## Escherichia coli rsxB, Ion-translocating oxidoreductase complex subunit B

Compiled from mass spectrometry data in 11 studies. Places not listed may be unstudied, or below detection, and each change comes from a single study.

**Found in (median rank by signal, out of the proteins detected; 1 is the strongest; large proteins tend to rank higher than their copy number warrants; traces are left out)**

cultured cells — rank 1400 of 2400 (5 studies, 940 to 1800)
cultured cells (Escherichia coli with Escherichia virus T7) — rank 1700 of 2700 (1 study)

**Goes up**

CP4-57 prophage deletion vs wild type, both with pMW118 vector — Escherichia coli BW25113 cultures carrying the pMW118 vector — 1.6× (n=3)
90 min outgrowth vs stationary phase (0 min) — Escherichia coli K-12 cells growing in LB — quantified only in 90 min (n=2)

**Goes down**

editing-deficient IleRS vs wild-type IleRS, both with clpB deletion and norvaline added — Escherichia coli K-12 cells — 1.5× (n=4)
carbon starvation (4 h in M9 salts without carbon) vs exponential growth in LB — Escherichia coli K-12 cultures grown in LB — 3.3× (n=2)
20S particles vs 30S particles, both in rneΔMTS strain — 20S particles from sucrose gradients of Escherichia coli K-12 cells vs 30S ribosomal particles from sucrose gradients of Escherichia coli K-12 cells — 8.8× (n=3)